## phat-2, PHAryngeal gland Toxin-related, Caenorhabditis elegans [Q9GYJ2]

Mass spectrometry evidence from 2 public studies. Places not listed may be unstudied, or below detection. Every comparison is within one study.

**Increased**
UV-B (60 mJ/cm2, 6 h) vs mock treatment, in whole L1 larvae of Caenorhabditis elegans (wild type N2): 1.6× (n=5)
UV-B (60 mJ/cm2, 6 h) vs mock treatment, in whole L1 larvae of Caenorhabditis elegans lin-52(n771) mutants: 1.8× (n=5)

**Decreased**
day 5 vs day 1 of adulthood, wild type, in whole adult C. elegans worms: 2.8× (n=4)